## Supermere proteome of human DiFi colorectal cancer cells: 3D hollow-fiber bioreactor versus 2D plate culture (1 to 187 of 375)

Supermeres are extracellular nanoparticles even smaller than exomeres. They are recovered by a further high-speed ultracentrifugation of the supernatant left after exomeres are pelleted. Here they were isolated from conditioned medium of DiFi human colorectal cancer cells, which carry amplified EGFR. One source was a 3D hollow-fiber bioreactor, where cells grow at high density and medium is harvested repeatedly. The other was 2D plates after 48 h in serum-free medium.

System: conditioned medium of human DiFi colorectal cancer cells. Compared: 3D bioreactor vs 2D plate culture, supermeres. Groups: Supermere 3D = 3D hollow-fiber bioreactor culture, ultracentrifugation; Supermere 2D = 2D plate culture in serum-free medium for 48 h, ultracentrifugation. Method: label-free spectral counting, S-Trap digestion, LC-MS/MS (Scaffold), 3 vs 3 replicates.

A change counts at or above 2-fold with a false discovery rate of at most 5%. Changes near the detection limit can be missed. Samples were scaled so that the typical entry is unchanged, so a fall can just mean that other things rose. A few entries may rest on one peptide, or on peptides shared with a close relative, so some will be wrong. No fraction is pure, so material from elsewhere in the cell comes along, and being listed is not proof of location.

Of 2883 proteins tested, 121 were higher and 254 lower in “Supermere 3D” than in “Supermere 2D”.

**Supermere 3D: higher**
gene,protein name,fold,replicates agreeing
ACE2,Angiotensin-converting enzyme 2,20x,3/3
CAT,Catalase,15x,3/3
GUSB,Beta-glucuronidase,12x,3/3
CKB,Creatine kinase B-type,12x,3/3
FGFR4,Fibroblast growth factor receptor 4,11x,3/3
ERAP2,Endoplasmic reticulum aminopeptidase 2,11x,3/3
ACO2,"Aconitate hydratase, mitochondrial",11x,3/3
GALNT1,Polypeptide N-acetylgalactosaminyltransferase 1,11x,3/3
HYOU1,Hypoxia up-regulated protein 1,11x,3/3
ERAP1,Endoplasmic reticulum aminopeptidase 1,10x,3/3
CLIP1,CAP-Gly domain-containing linker protein 1,9.1x,3/3
TIMM13,Mitochondrial import inner membrane translocase subunit Tim13,9x,3/3
LAMA3,Laminin subunit alpha-3,8.8x,3/3
PSMB2,Proteasome subunit beta type-2,8.7x,3/3
SCRN1,Secernin-1,8.5x,3/3
MME,Neprilysin,7.6x,3/3
ISOC2,Isochorismatase domain-containing protein 2,7.5x,3/3
CD55,Complement decay-accelerating factor,7.2x,3/3
PTPRD,Receptor-type tyrosine-protein phosphatase delta,7.1x,3/3
LAMB3,Laminin subunit beta-3,6.8x,3/3
PSMB1,Proteasome subunit beta type-1,6.7x,3/3
ECH1,"Delta(3,5)-Delta(2,4)-dienoyl-CoA isomerase, mitochondrial",6.5x,3/3
PTK7,Inactive tyrosine-protein kinase 7,5.3x,3/3
PSMA4,Proteasome subunit alpha type-4,5.1x,3/3
CALR,Calreticulin,5x,3/3
PSMA6,Proteasome subunit alpha type-6,4.9x,3/3
SSBP1,"Single-stranded DNA-binding protein, mitochondrial",4.6x,3/3
MAN2B1,Lysosomal alpha-mannosidase,4.6x,3/3
RPS19,Small ribosomal subunit protein eS19,4.6x,3/3
ACO1,Cytoplasmic aconitate hydratase,4.2x,3/3
CANX,Calnexin,4.2x,3/3
ENO2,Gamma-enolase,4.1x,3/3
UGGT1,UDP-glucose:glycoprotein glucosyltransferase 1,4.1x,3/3
NDRG1,Protein NDRG1,4.1x,3/3
SOD2,"Superoxide dismutase [Mn], mitochondrial",3.9x,3/3
KRT20,"Keratin, type I cytoskeletal 20",3.7x,3/3
TINAGL1,Tubulointerstitial nephritis antigen-like,3.7x,3/3
ALAD,Delta-aminolevulinic acid dehydratase,3.7x,3/3
GPI,Glucose-6-phosphate isomerase,3.7x,3/3
NLN,"Neurolysin, mitochondrial",3.6x,3/3
DPP7,Dipeptidyl peptidase 2,3.6x,3/3
RRBP1,Ribosome-binding protein 1,3.5x,3/3
ALDOA,Fructose-bisphosphate aldolase A,3.4x,3/3
DLD,"Dihydrolipoyl dehydrogenase, mitochondrial",3.4x,3/3
SDC4,Syndecan-4,3.4x,3/3
UGP2,UTP--glucose-1-phosphate uridylyltransferase,3.4x,3/3
PRDX4,Peroxiredoxin-4,3.3x,3/3
EEA1,Early endosome antigen 1,3.3x,3/3
ME1,NADP-dependent malic enzyme,3.3x,3/3
CGN,Cingulin,3.3x,3/3
LAMP1,Lysosome-associated membrane glycoprotein 1,3.2x,3/3
CS,"Citrate synthase, mitochondrial",3.2x,3/3
ALCAM,CD166 antigen,3.1x,3/3

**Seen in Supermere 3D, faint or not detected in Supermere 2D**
gene,protein name,replicates detected
TNC,Tenascin,3/3
TUBB3,Tubulin beta-3 chain,3/3
L1CAM,Neural cell adhesion molecule L1,3/3
P4HA1,Prolyl 4-hydroxylase subunit alpha-1,3/3
GPC4,Glypican-4,3/3
CES1,Liver carboxylesterase 1,3/3
DPP4,Dipeptidyl peptidase 4,3/3
CAPN2,Calpain-2 catalytic subunit,3/3
GLUD1,"Glutamate dehydrogenase 1, mitochondrial",3/3
NRP1,Neuropilin-1,3/3
CES2,Cocaine esterase,3/3
CA9,Carbonic anhydrase 9,3/3
CD109,CD109 antigen,3/3
FTL,Ferritin light chain,3/3
CEACAM7,Cell adhesion molecule CEACAM7,3/3
AKR1C2,Aldo-keto reductase family 1 member C2,3/3
PLXNA2,Plexin-A2,3/3
AKR1B1,Aldo-keto reductase family 1 member B1,3/3
ISM2,Isthmin-2,3/3
LHPP,Phospholysine phosphohistidine inorganic pyrophosphate phosphatase,3/3
LRRN1,Leucine-rich repeat neuronal protein 1,3/3
CPD,Carboxypeptidase D,3/3
SFRP2,Secreted frizzled-related protein 2,3/3
KYAT1,Kynurenine--oxoglutarate transaminase 1,3/3
PSMB8,Proteasome subunit beta type-8,3/3
FN1,Fibronectin,3/3
FCGBP,IgGFc-binding protein,3/3

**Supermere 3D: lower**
gene,name,fold,replicates agreeing
DHX9,ATP-dependent RNA helicase A,45x,3/3
COCH,Cochlin,33x,3/3
STAG2,Cohesin subunit SA-2,26x,3/3
CLTC,Clathrin heavy chain 1,24x,3/3
CTSH,Pro-cathepsin H,20x,3/3
EIF2S3,Eukaryotic translation initiation factor 2 subunit 3,20x,3/3
PLOD1,"Procollagen-lysine,2-oxoglutarate 5-dioxygenase 1",20x,3/3
FASN,Fatty acid synthase,18x,3/3
SMC1A,Structural maintenance of chromosomes protein 1A,17x,3/3
DPP9,Dipeptidyl peptidase 9,17x,3/3
EIF2S1,Eukaryotic translation initiation factor 2 subunit 1,15x,3/3
KDM1A,Lysine-specific histone demethylase 1A,14x,3/3
SERPINE2,Glia-derived nexin,14x,3/3
SEMA3A,Semaphorin-3A,14x,3/3
ADSL,Adenylosuccinate lyase,12x,3/3
CCT5,T-complex protein 1 subunit epsilon,12x,3/3
CKMT1A,"Creatine kinase U-type, mitochondrial",11x,3/3
ADAM10,Disintegrin and metalloproteinase domain-containing protein 10,11x,3/3
COPB2,Coatomer subunit beta',11x,3/3
AP1G1,AP-1 complex subunit gamma-1,11x,3/3
EPRS1,Bifunctional glutamate/proline--tRNA ligase,10x,3/3
NEU1,Sialidase-1,10x,3/3
TXNL1,Thioredoxin-like protein 1,9.8x,3/3
GALNT4,Polypeptide N-acetylgalactosaminyltransferase 4,9.8x,3/3
AP2B1,AP-2 complex subunit beta,9.3x,3/3
GALNT10,Polypeptide N-acetylgalactosaminyltransferase 10,9.2x,3/3
STXBP2,Syntaxin-binding protein 2,9x,3/3
NUCB1,Nucleobindin-1,9x,3/3
TNPO1,Transportin-1,8.9x,3/3
OSBP,Oxysterol-binding protein 1,8.7x,3/3
SRPX2,Sushi repeat-containing protein SRPX2,8x,3/3
GFPT1,Glutamine--fructose-6-phosphate aminotransferase [isomerizing] 1,8x,3/3
HNRNPU,Heterogeneous nuclear ribonucleoprotein U,8x,3/3
RPA2,Replication protein A 32 kDa subunit,8x,3/3
COPB1,Coatomer subunit beta,8x,3/3
NSFL1C,NSFL1 cofactor p47,8x,3/3
GLG1,Golgi apparatus protein 1,7.9x,3/3
GAS6,Growth arrest-specific protein 6,7.9x,3/3
DRG1,Developmentally-regulated GTP-binding protein 1,7.8x,3/3
SLC39A10,Zinc transporter ZIP10,7.8x,3/3
GDF15,Growth/differentiation factor 15,7.5x,3/3
ETF1,Eukaryotic peptide chain release factor subunit 1,7.5x,3/3
TNPO3,Transportin-3,7.4x,3/3
NRP2,Neuropilin-2,7.4x,3/3
SORT1,Sortilin,7.4x,3/3
RAB7A,Ras-related protein Rab-7a,7.4x,3/3
EML4,Echinoderm microtubule-associated protein-like 4,7.3x,3/3
HNRNPUL2,Heterogeneous nuclear ribonucleoprotein U-like protein 2,7x,3/3
RRM1,Ribonucleoside-diphosphate reductase large subunit,6.9x,3/3
AP1B1,AP-1 complex subunit beta-1,6.9x,3/3
CANT1,Soluble calcium-activated nucleotidase 1,6.6x,3/3
EXT2,Exostosin-2,6.4x,3/3
SEMA5A,Semaphorin-5A,6.4x,3/3

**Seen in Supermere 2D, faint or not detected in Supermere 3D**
gene name,name,replicates detected
SNRNP200,U5 small nuclear ribonucleoprotein 200 kDa helicase,3/3
VWA2,von Willebrand factor A domain-containing protein 2,3/3
DNAJB11,DnaJ homolog subfamily B member 11,3/3
FAT1,Protocadherin Fat 1,3/3
DNAJC3,DnaJ homolog subfamily C member 3,3/3
KLK10,Kallikrein-10,3/3
SMC3,Structural maintenance of chromosomes protein 3,3/3
CCT3,T-complex protein 1 subunit gamma,3/3
IARS1,"Isoleucine--tRNA ligase, cytoplasmic",3/3
UPF1,Regulator of nonsense transcripts 1,3/3
SERPINI1,Neuroserpin,3/3
CASK,Peripheral plasma membrane protein CASK,3/3
STAG1,Cohesin subunit SA-1,3/3
CKAP5,Cytoskeleton-associated protein 5,3/3
HNRNPL,Heterogeneous nuclear ribonucleoprotein L,3/3
GMPS,GMP synthase [glutamine-hydrolyzing],3/3
AP2A1,AP-2 complex subunit alpha-1,3/3
RPA1,Replication protein A 70 kDa DNA-binding subunit,3/3
SART3,"Spliceosome associated factor 3, U4/U6 recycling protein",3/3
GBA1,Lysosomal acid glucosylceramidase,3/3
DHX15,ATP-dependent RNA helicase DHX15,3/3
KL,Klotho,3/3
CUL1,Cullin-1,3/3
NCBP1,Nuclear cap-binding protein subunit 1,3/3
LFNG,"Beta-1,3-N-acetylglucosaminyltransferase lunatic fringe",3/3
PARP1,Poly [ADP-ribose] polymerase 1,3/3
CHID1,Chitinase domain-containing protein 1,3/3
SRSF1,Serine/arginine-rich splicing factor 1,3/3
MCM6,DNA replication licensing factor MCM6,3/3
CEMIP,Cell migration-inducing and hyaluronan-binding protein,3/3
ATP6AP2,Renin receptor,3/3
DDX39A,ATP-dependent RNA helicase DDX39A,3/3
DDX42,ATP-dependent RNA helicase DDX42,3/3
PCDH19,Protocadherin-19,3/3
MAPK1,Mitogen-activated protein kinase 1,3/3
SSRP1,FACT complex subunit SSRP1,3/3
ACTL6A,Actin-like protein 6A,3/3
USP39,Ubiquitin carboxyl-terminal hydrolase 39,3/3
PRPF19,Pre-mRNA-processing factor 19,3/3
AP2A2,AP-2 complex subunit alpha-2,3/3
EIF5B,Eukaryotic translation initiation factor 5B,3/3
TBL1XR1,F-box-like/WD repeat-containing protein TBL1XR1,3/3
EIF2A,Eukaryotic translation initiation factor 2A,3/3
VARS1,Valine--tRNA ligase,3/3
TOR1B,Torsin-1B,3/3
CUL4A,Cullin-4A,3/3
EIF3M,Eukaryotic translation initiation factor 3 subunit M,3/3
POR,NADPH--cytochrome P450 reductase,3/3
GCNT1,"Beta-1,3-galactosyl-O-glycosyl-glycoprotein beta-1,6-N-acetylglucosaminyltransferase",3/3
DDC,Aromatic-L-amino-acid decarboxylase,3/3
CUL2,Cullin-2,3/3
RANGAP1,Ran GTPase-activating protein 1,3/3
CPSF6,Cleavage and polyadenylation specificity factor subunit 6,3/3
NRCAM,Neuronal cell adhesion molecule,3/3

Several cell-surface peptidases are higher in bioreactor supermeres: ACE2 is up 20-fold, neprilysin (MME) 7.6-fold, and DPP4 is detected only there. Many 20S proteasome subunits are also higher. Plate supermeres are richer in translation and folding machinery, such as the chaperonin subunits CCT2, CCT5 and CCT6A and the initiation factors EIF2S1 and EIF2S3, and in clathrin heavy chain. Because the culture systems differ in density and collection schedule as well as geometry, differences should be attributed to the whole culture setup.